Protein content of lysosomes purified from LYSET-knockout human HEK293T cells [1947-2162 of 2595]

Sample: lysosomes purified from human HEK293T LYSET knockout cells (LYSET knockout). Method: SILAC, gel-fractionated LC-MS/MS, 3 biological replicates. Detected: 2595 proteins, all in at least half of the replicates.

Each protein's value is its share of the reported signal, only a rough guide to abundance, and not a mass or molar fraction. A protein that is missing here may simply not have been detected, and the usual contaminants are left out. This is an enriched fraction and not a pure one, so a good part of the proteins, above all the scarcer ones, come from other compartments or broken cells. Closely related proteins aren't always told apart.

{"Gene": "SLC9B2", "Description": "Sodium/hydrogen exchanger 9B2", "Share (ppm)": 30}
{"Gene": "RNF19A", "Description": "E3 ubiquitin-protein ligase RNF19A", "Share (ppm)": 29}
{"Gene": "GSTK1", "Description": "Glutathione S-transferase kappa 1", "Share (ppm)": 29}
{"Gene": "RNFT1", "Description": "E3 ubiquitin-protein ligase RNFT1", "Share (ppm)": 29}
{"Gene": "SEC11A", "Description": "Signal peptidase complex catalytic subunit SEC11A", "Share (ppm)": 29}
{"Gene": "REEP4", "Description": "Receptor expression-enhancing protein 4", "Share (ppm)": 29}
{"Gene": "NAMPT", "Description": "Nicotinamide phosphoribosyltransferase", "Share (ppm)": 29}
{"Gene": "MRPL46", "Description": "Large ribosomal subunit protein mL46", "Share (ppm)": 29}
{"Gene": "EXTL2", "Description": "Exostosin-like 2", "Share (ppm)": 29}
{"Gene": "KIFBP", "Description": "KIF-binding protein", "Share (ppm)": 29}
{"Gene": "EIF5", "Description": "Eukaryotic translation initiation factor 5", "Share (ppm)": 29}
{"Gene": "STX2", "Description": "Syntaxin-2", "Share (ppm)": 29}
{"Gene": "CDIPT", "Description": "CDP-diacylglycerol--inositol 3-phosphatidyltransferase", "Share (ppm)": 29}
{"Gene": "RPTOR", "Description": "Regulatory-associated protein of mTOR", "Share (ppm)": 29}
{"Gene": "GSPT1", "Description": "Eukaryotic peptide chain release factor GTP-binding subunit ERF3A", "Share (ppm)": 29}
{"Gene": "UCK2", "Description": "Uridine-cytidine kinase 2", "Share (ppm)": 29}
{"Gene": "AKR7A2", "Description": "Aflatoxin B1 aldehyde reductase member 2", "Share (ppm)": 29}
{"Gene": "PGAP6", "Description": "Post-GPI attachment to proteins factor 6", "Share (ppm)": 28}
{"Gene": "EIF3D", "Description": "Eukaryotic translation initiation factor 3 subunit D", "Share (ppm)": 28}
{"Gene": "DAAM2", "Description": "Disheveled-associated activator of morphogenesis 2", "Share (ppm)": 28}
{"Gene": "PODXL", "Description": "Podocalyxin", "Share (ppm)": 28}
{"Gene": "VPS13C", "Description": "Intermembrane lipid transfer protein VPS13C", "Share (ppm)": 28}
{"Gene": "TPD52", "Description": "Tumor protein D52", "Share (ppm)": 28}
{"Gene": "TMEM59L", "Description": "Transmembrane protein 59-like", "Share (ppm)": 28}
{"Gene": "SRP68", "Description": "Signal recognition particle subunit SRP68", "Share (ppm)": 28}
{"Gene": "MXRA7", "Description": "Matrix-remodeling-associated protein 7", "Share (ppm)": 28}
{"Gene": "EIF3B", "Description": "Eukaryotic translation initiation factor 3 subunit B", "Share (ppm)": 28}
{"Gene": "PDZD8", "Description": "PDZ domain-containing protein 8", "Share (ppm)": 28}
{"Gene": "RAD50", "Description": "DNA repair protein RAD50", "Share (ppm)": 28}
{"Gene": "SERBP1", "Description": "SERPINE1 mRNA-binding protein 1", "Share (ppm)": 28}
{"Gene": "TTC1", "Description": "Tetratricopeptide repeat protein 1", "Share (ppm)": 28}
{"Gene": "SRP54", "Description": "Signal recognition particle subunit SRP54", "Share (ppm)": 28}
{"Gene": "FKRP", "Description": "Ribitol 5-phosphate transferase FKRP", "Share (ppm)": 28}
{"Gene": "ATP11B", "Description": "Phospholipid-transporting ATPase IF", "Share (ppm)": 28}
{"Gene": "WDR45B", "Description": "WD repeat domain phosphoinositide-interacting protein 3", "Share (ppm)": 28}
{"Gene": "UFSP2", "Description": "Ufm1-specific protease 2", "Share (ppm)": 28}
{"Gene": "KPNA6", "Description": "Importin subunit alpha-7", "Share (ppm)": 27}
{"Gene": "CNIH4", "Description": "Protein cornichon homolog 4", "Share (ppm)": 27}
{"Gene": "COPS8", "Description": "COP9 signalosome complex subunit 8", "Share (ppm)": 27}
{"Gene": "MVB12B", "Description": "Multivesicular body subunit 12B", "Share (ppm)": 27}
{"Gene": "ATG13", "Description": "Autophagy-related protein 13", "Share (ppm)": 27}
{"Gene": "VPS33A", "Description": "Vacuolar protein sorting-associated protein 33A", "Share (ppm)": 27}
{"Gene": "PACSIN2", "Description": "Protein kinase C and casein kinase substrate in neurons protein 2", "Share (ppm)": 27}
{"Gene": "MRPL11", "Description": "Large ribosomal subunit protein uL11m", "Share (ppm)": 27}
{"Gene": "AP3S1", "Description": "AP-3 complex subunit sigma-1", "Share (ppm)": 27}
{"Gene": "PI4KA", "Description": "Phosphatidylinositol 4-kinase alpha", "Share (ppm)": 27}
{"Gene": "ITPRIPL2", "Description": "Inositol 1,4,5-trisphosphate receptor-interacting protein-like 2", "Share (ppm)": 27}
{"Gene": "AIMP1", "Description": "Aminoacyl tRNA synthase complex-interacting multifunctional protein 1", "Share (ppm)": 27}
{"Gene": "FARSA", "Description": "Phenylalanine--tRNA ligase alpha subunit", "Share (ppm)": 27}
{"Gene": "P2RX4", "Description": "P2X purinoceptor 4", "Share (ppm)": 27}
{"Gene": "UFD1", "Description": "Ubiquitin recognition factor in ER-associated degradation protein 1", "Share (ppm)": 27}
{"Gene": "PTPRC", "Description": "Receptor-type tyrosine-protein phosphatase C", "Share (ppm)": 27}
{"Gene": "HSPB1", "Description": "Heat shock protein beta-1", "Share (ppm)": 27}
{"Gene": "CFAP298", "Description": "Cilia- and flagella-associated protein 298", "Share (ppm)": 27}
{"Gene": "EDIL3", "Description": "EGF-like repeat and discoidin I-like domain-containing protein 3", "Share (ppm)": 27}
{"Gene": "PSMD1", "Description": "26S proteasome non-ATPase regulatory subunit 1", "Share (ppm)": 27}
{"Gene": "NUMA1", "Description": "Nuclear mitotic apparatus protein 1", "Share (ppm)": 27}
{"Gene": "EPB41L5", "Description": "Band 4.1-like protein 5", "Share (ppm)": 27}
{"Gene": "CRK", "Description": "Adapter molecule crk", "Share (ppm)": 27}
{"Gene": "TMEM163", "Description": "Transmembrane protein 163", "Share (ppm)": 26}
{"Gene": "PFAS", "Description": "Phosphoribosylformylglycinamidine synthase", "Share (ppm)": 26}
{"Gene": "CYRIB", "Description": "CYFIP-related Rac1 interactor B", "Share (ppm)": 26}
{"Gene": "SELENOF", "Description": "Selenoprotein F", "Share (ppm)": 26}
{"Gene": "DARS2", "Description": "Aspartate--tRNA ligase, mitochondrial", "Share (ppm)": 26}
{"Gene": "APBB1", "Description": "Amyloid beta precursor protein binding family B member 1", "Share (ppm)": 26}
{"Gene": "NUMB", "Description": "Protein numb homolog", "Share (ppm)": 26}
{"Gene": "CHMP1B", "Description": "Charged multivesicular body protein 1b", "Share (ppm)": 26}
{"Gene": "SNX18", "Description": "Sorting nexin-18", "Share (ppm)": 26}
{"Gene": "PRPF19", "Description": "Pre-mRNA-processing factor 19", "Share (ppm)": 26}
{"Gene": "NF2", "Description": "Merlin", "Share (ppm)": 26}
{"Gene": "VPS41", "Description": "Vacuolar protein sorting-associated protein 41 homolog", "Share (ppm)": 26}
{"Gene": "SLC46A3", "Description": "Lysosomal proton-coupled steroid conjugate and bile acid symporter SLC46A3", "Share (ppm)": 26}
{"Gene": "PLA2G15", "Description": "Lysosomal phospholipase A and acyltransferase", "Share (ppm)": 26}
{"Gene": "TMEM179B", "Description": "Transmembrane protein 179B", "Share (ppm)": 26}
{"Gene": "NCDN", "Description": "Neurochondrin", "Share (ppm)": 25}
{"Gene": "NECAP1", "Description": "Adaptin ear-binding coat-associated protein 1", "Share (ppm)": 25}
{"Gene": "MCCC2", "Description": "Methylcrotonoyl-CoA carboxylase beta chain, mitochondrial", "Share (ppm)": 25}
{"Gene": "AGA", "Description": "N(4)-(beta-N-acetylglucosaminyl)-L-asparaginase", "Share (ppm)": 25}
{"Gene": "SEPTIN9", "Description": "Septin-9", "Share (ppm)": 25}
{"Gene": "CUTA", "Description": "Protein CutA", "Share (ppm)": 25}
{"Gene": "FAM234A", "Description": "Protein FAM234A", "Share (ppm)": 25}
{"Gene": "CNDP2", "Description": "Cytosolic non-specific dipeptidase", "Share (ppm)": 25}
{"Gene": "ALG6", "Description": "Dolichyl pyrophosphate Man9GlcNAc2 alpha-1,3-glucosyltransferase", "Share (ppm)": 25}
{"Gene": "ARHGAP1", "Description": "Rho GTPase-activating protein 1", "Share (ppm)": 25}
{"Gene": "RFC5", "Description": "Replication factor C subunit 5", "Share (ppm)": 25}
{"Gene": "SLC30A3", "Description": "Probable proton-coupled zinc antiporter SLC30A3", "Share (ppm)": 25}
{"Gene": "LTV1", "Description": "Protein LTV1 homolog", "Share (ppm)": 25}
{"Gene": "KHDRBS1", "Description": "KH domain-containing, RNA-binding, signal transduction-associated protein 1", "Share (ppm)": 24}
{"Gene": "FN1", "Description": "Fibronectin", "Share (ppm)": 24}
{"Gene": "UFM1", "Description": "Ubiquitin-fold modifier 1", "Share (ppm)": 24}
{"Gene": "SDK2", "Description": "Protein sidekick-2", "Share (ppm)": 24}
{"Gene": "TIMM8B", "Description": "Mitochondrial import inner membrane translocase subunit Tim8 B", "Share (ppm)": 24}
{"Gene": "EFNB2", "Description": "Ephrin-B2", "Share (ppm)": 24}
{"Gene": "MAT2B", "Description": "Methionine adenosyltransferase 2 subunit beta", "Share (ppm)": 24}
{"Gene": "ACADSB", "Description": "Short/branched chain specific acyl-CoA dehydrogenase, mitochondrial", "Share (ppm)": 24}
{"Gene": "NONO", "Description": "Non-POU domain-containing octamer-binding protein", "Share (ppm)": 24}
{"Gene": "GSTO1", "Description": "Glutathione S-transferase omega-1", "Share (ppm)": 24}
{"Gene": "B4GALT4", "Description": "Beta-1,4-galactosyltransferase 4", "Share (ppm)": 24}
{"Gene": "RBBP7", "Description": "Histone-binding protein RBBP7", "Share (ppm)": 24}
{"Gene": "EIF4G2", "Description": "Eukaryotic translation initiation factor 4 gamma 2", "Share (ppm)": 24}
{"Gene": "AK1", "Description": "Adenylate kinase isoenzyme 1", "Share (ppm)": 24}
{"Gene": "PYGB", "Description": "Glycogen phosphorylase, brain form", "Share (ppm)": 24}
{"Gene": "COPE", "Description": "Coatomer subunit epsilon", "Share (ppm)": 24}
{"Gene": "GCDH", "Description": "Glutaryl-CoA dehydrogenase, mitochondrial", "Share (ppm)": 24}
{"Gene": "BLVRA", "Description": "Biliverdin reductase A", "Share (ppm)": 24}
{"Gene": "TRIM28", "Description": "Transcription intermediary factor 1-beta", "Share (ppm)": 24}
{"Gene": "SNX9", "Description": "Sorting nexin-9", "Share (ppm)": 24}
{"Gene": "CRYZ", "Description": "Quinone oxidoreductase", "Share (ppm)": 24}
{"Gene": "COPS6", "Description": "COP9 signalosome complex subunit 6", "Share (ppm)": 24}
{"Gene": "SSR3", "Description": "Translocon-associated protein subunit gamma", "Share (ppm)": 23}
{"Gene": "GULP1", "Description": "PTB domain-containing engulfment adapter protein 1", "Share (ppm)": 23}
{"Gene": "RHBDD2", "Description": "Rhomboid domain-containing protein 2", "Share (ppm)": 23}
{"Gene": "ARSB", "Description": "Arylsulfatase B", "Share (ppm)": 23}
{"Gene": "GATD3B", "Description": "Putative glutamine amidotransferase-like class 1 domain-containing protein 3B, mitochondrial", "Share (ppm)": 23}
{"Gene": "XXYLT1", "Description": "Xyloside xylosyltransferase 1", "Share (ppm)": 23}
{"Gene": "MRPS23", "Description": "Small ribosomal subunit protein mS23", "Share (ppm)": 23}
{"Gene": "DRG2", "Description": "Developmentally-regulated GTP-binding protein 2", "Share (ppm)": 23}
{"Gene": "HIBADH", "Description": "3-hydroxyisobutyrate dehydrogenase, mitochondrial", "Share (ppm)": 23}
{"Gene": "PDIA5", "Description": "Protein disulfide-isomerase A5", "Share (ppm)": 23}
{"Gene": "CLPTM1L", "Description": "Lipid scramblase CLPTM1L", "Share (ppm)": 23}
{"Gene": "CCDC167", "Description": "Coiled-coil domain-containing protein 167", "Share (ppm)": 23}
{"Gene": "GRSF1", "Description": "G-rich sequence factor 1", "Share (ppm)": 23}
{"Gene": "GSTM3", "Description": "Glutathione S-transferase Mu 3", "Share (ppm)": 23}
{"Gene": "STIM1", "Description": "Stromal interaction molecule 1", "Share (ppm)": 22}
{"Gene": "SUB1", "Description": "Activated RNA polymerase II transcriptional coactivator p15", "Share (ppm)": 22}
{"Gene": "ZYX", "Description": "Zyxin", "Share (ppm)": 22}
{"Gene": "MEAK7", "Description": "MTOR-associated protein MEAK7", "Share (ppm)": 22}
{"Gene": "INPP5A", "Description": "Inositol polyphosphate-5-phosphatase A", "Share (ppm)": 22}
{"Gene": "CSRP2", "Description": "Cysteine and glycine-rich protein 2", "Share (ppm)": 22}
{"Gene": "PRPSAP1", "Description": "Phosphoribosyl pyrophosphate synthase-associated protein 1", "Share (ppm)": 22}
{"Gene": "GNAZ", "Description": "Guanine nucleotide-binding protein G(z) subunit alpha", "Share (ppm)": 22}
{"Gene": "MRPS35", "Description": "Small ribosomal subunit protein mS35", "Share (ppm)": 22}
{"Gene": "TUBB2A", "Description": "Tubulin beta-2A chain", "Share (ppm)": 22}
{"Gene": "CTNNAL1", "Description": "Alpha-catulin", "Share (ppm)": 22}
{"Gene": "OSBPL8", "Description": "Oxysterol-binding protein-related protein 8", "Share (ppm)": 22}
{"Gene": "UBE2E1", "Description": "Ubiquitin-conjugating enzyme E2 E1", "Share (ppm)": 22}
{"Gene": "PLCH1", "Description": "1-phosphatidylinositol 4,5-bisphosphate phosphodiesterase eta-1", "Share (ppm)": 22}
{"Gene": "RAP1GDS1", "Description": "Rap1 GTPase-GDP dissociation stimulator 1", "Share (ppm)": 22}
{"Gene": "ITGA2", "Description": "Integrin alpha-2", "Share (ppm)": 22}
{"Gene": "NCAPG", "Description": "Condensin complex subunit 3", "Share (ppm)": 22}
{"Gene": "BECN1", "Description": "Beclin-1", "Share (ppm)": 22}
{"Gene": "COG6", "Description": "Conserved oligomeric Golgi complex subunit 6", "Share (ppm)": 22}
{"Gene": "CAPZA2", "Description": "F-actin-capping protein subunit alpha-2", "Share (ppm)": 22}
{"Gene": "AIDA", "Description": "Axin interactor, dorsalization-associated protein", "Share (ppm)": 22}
{"Gene": "ANKRD13A", "Description": "Ankyrin repeat domain-containing protein 13A", "Share (ppm)": 22}
{"Gene": "RPS10", "Description": "Small ribosomal subunit protein eS10", "Share (ppm)": 22}
{"Gene": "DBN1", "Description": "Drebrin", "Share (ppm)": 22}
{"Gene": "SLC20A2", "Description": "Sodium-dependent phosphate transporter 2", "Share (ppm)": 21}
{"Gene": "TXNL1", "Description": "Thioredoxin-like protein 1", "Share (ppm)": 21}
{"Gene": "RPS17", "Description": "Small ribosomal subunit protein eS17", "Share (ppm)": 21}
{"Gene": "PCDH7", "Description": "Protocadherin-7", "Share (ppm)": 21}
{"Gene": "RAB43", "Description": "Ras-related protein Rab-43", "Share (ppm)": 21}
{"Gene": "ITSN1", "Description": "Intersectin-1", "Share (ppm)": 21}
{"Gene": "MCAM", "Description": "Cell surface glycoprotein MUC18", "Share (ppm)": 21}
{"Gene": "FABP5", "Description": "Fatty acid-binding protein 5", "Share (ppm)": 21}
{"Gene": "PPM1L", "Description": "Protein phosphatase 1L", "Share (ppm)": 21}
{"Gene": "C1GALT1C1", "Description": "C1GALT1-specific chaperone 1", "Share (ppm)": 21}
{"Gene": "IVD", "Description": "Isovaleryl-CoA dehydrogenase, mitochondrial", "Share (ppm)": 21}
{"Gene": "EPPK1", "Description": "Epiplakin", "Share (ppm)": 21}
{"Gene": "TFB1M", "Description": "Dimethyladenosine transferase 1, mitochondrial", "Share (ppm)": 21}
{"Gene": "FSTL1", "Description": "Follistatin-related protein 1", "Share (ppm)": 21}
{"Gene": "TMCO1", "Description": "Calcium load-activated calcium channel", "Share (ppm)": 21}
{"Gene": "CHUK", "Description": "Inhibitor of nuclear factor kappa-B kinase subunit alpha", "Share (ppm)": 21}
{"Gene": "NAXE", "Description": "NAD(P)H-hydrate epimerase", "Share (ppm)": 21}
{"Gene": "GET4", "Description": "Golgi to ER traffic protein 4 homolog", "Share (ppm)": 21}
{"Gene": "ABCF1", "Description": "ATP-binding cassette sub-family F member 1", "Share (ppm)": 21}
{"Gene": "TBCE", "Description": "Tubulin-specific chaperone E", "Share (ppm)": 21}
{"Gene": "KLC1", "Description": "Kinesin light chain 1", "Share (ppm)": 20}
{"Gene": "UGP2", "Description": "UTP--glucose-1-phosphate uridylyltransferase", "Share (ppm)": 20}
{"Gene": "ABI1", "Description": "Abl interactor 1", "Share (ppm)": 20}
{"Gene": "PDLIM5", "Description": "PDZ and LIM domain protein 5", "Share (ppm)": 20}
{"Gene": "TOP2B", "Description": "DNA topoisomerase 2-beta", "Share (ppm)": 20}
{"Gene": "MFSD14A", "Description": "Hippocampus abundant transcript 1 protein", "Share (ppm)": 20}
{"Gene": "TSKU", "Description": "Tsukushi", "Share (ppm)": 20}
{"Gene": "ARPC5L", "Description": "Actin-related protein 2/3 complex subunit 5-like protein", "Share (ppm)": 20}
{"Gene": "PPID", "Description": "Peptidyl-prolyl cis-trans isomerase D", "Share (ppm)": 20}
{"Gene": "DBNL", "Description": "Drebrin-like protein", "Share (ppm)": 20}
{"Gene": "LRP2", "Description": "Low-density lipoprotein receptor-related protein 2", "Share (ppm)": 20}
{"Gene": "EIF3A", "Description": "Eukaryotic translation initiation factor 3 subunit A", "Share (ppm)": 20}
{"Gene": "ORAI1", "Description": "Calcium release-activated calcium channel protein 1", "Share (ppm)": 20}
{"Gene": "PBXIP1", "Description": "Pre-B-cell leukemia transcription factor-interacting protein 1", "Share (ppm)": 20}
{"Gene": "WBP1L", "Description": "WW domain binding protein 1-like", "Share (ppm)": 20}
{"Gene": "P3H3", "Description": "Prolyl 3-hydroxylase 3", "Share (ppm)": 20}
{"Gene": "MMGT1", "Description": "ER membrane protein complex subunit 5", "Share (ppm)": 20}
{"Gene": "SAPCD2", "Description": "Suppressor APC domain-containing protein 2", "Share (ppm)": 20}
{"Gene": "ECPAS", "Description": "Proteasome adapter and scaffold protein ECM29", "Share (ppm)": 20}
{"Gene": "EIF1AX", "Description": "Eukaryotic translation initiation factor 1A, X-chromosomal", "Share (ppm)": 20}
{"Gene": "TES", "Description": "Testin", "Share (ppm)": 20}
{"Gene": "SIDT2", "Description": "SID1 transmembrane family member 2", "Share (ppm)": 20}
{"Gene": "PIGT", "Description": "GPI-anchor transamidase component PIGT", "Share (ppm)": 20}
{"Gene": "ARMC6", "Description": "Armadillo repeat-containing protein 6", "Share (ppm)": 20}
{"Gene": "BCKDHA", "Description": "2-oxoisovalerate dehydrogenase subunit alpha, mitochondrial", "Share (ppm)": 20}
{"Gene": "DHX9", "Description": "ATP-dependent RNA helicase A", "Share (ppm)": 20}
{"Gene": "RIC8A", "Description": "Chaperone Ric-8A", "Share (ppm)": 20}
{"Gene": "TUBB1", "Description": "Tubulin beta-1 chain", "Share (ppm)": 20}
{"Gene": "MAPK14", "Description": "Mitogen-activated protein kinase 14", "Share (ppm)": 19}
{"Gene": "ARMCX3", "Description": "Armadillo repeat-containing X-linked protein 3", "Share (ppm)": 19}
{"Gene": "SMIM7", "Description": "Small integral membrane protein 7", "Share (ppm)": 19}
{"Gene": "CLPP", "Description": "ATP-dependent Clp protease proteolytic subunit, mitochondrial", "Share (ppm)": 19}
{"Gene": "GTPBP2", "Description": "GTP-binding protein 2", "Share (ppm)": 19}
{"Gene": "MPST", "Description": "3-mercaptopyruvate sulfurtransferase", "Share (ppm)": 19}
{"Gene": "MYO6", "Description": "Unconventional myosin-VI", "Share (ppm)": 19}
{"Gene": "TC2N", "Description": "Tandem C2 domains nuclear protein", "Share (ppm)": 19}
{"Gene": "MRPL44", "Description": "Large ribosomal subunit protein mL44", "Share (ppm)": 19}
{"Gene": "CIAPIN1", "Description": "Anamorsin", "Share (ppm)": 19}
{"Gene": "POGLUT1", "Description": "Protein O-glucosyltransferase 1", "Share (ppm)": 19}
{"Gene": "NEDD4L", "Description": "E3 ubiquitin-protein ligase NEDD4-like", "Share (ppm)": 19}
{"Gene": "OXSR1", "Description": "Serine/threonine-protein kinase OSR1", "Share (ppm)": 19}
{"Gene": "NDUFV2", "Description": "NADH dehydrogenase [ubiquinone] flavoprotein 2, mitochondrial", "Share (ppm)": 19}
{"Gene": "GMDS", "Description": "GDP-mannose 4,6 dehydratase", "Share (ppm)": 19}
{"Gene": "ENTPD6", "Description": "Ectonucleoside triphosphate diphosphohydrolase 6", "Share (ppm)": 19}
{"Gene": "USE1", "Description": "Vesicle transport protein USE1", "Share (ppm)": 19}
{"Gene": "POGLUT2", "Description": "Protein O-glucosyltransferase 2", "Share (ppm)": 19}
{"Gene": "UBXN4", "Description": "UBX domain-containing protein 4", "Share (ppm)": 19}
{"Gene": "MED4", "Description": "Mediator of RNA polymerase II transcription subunit 4", "Share (ppm)": 19}
{"Gene": "TMEM168", "Description": "Transmembrane protein 168", "Share (ppm)": 19}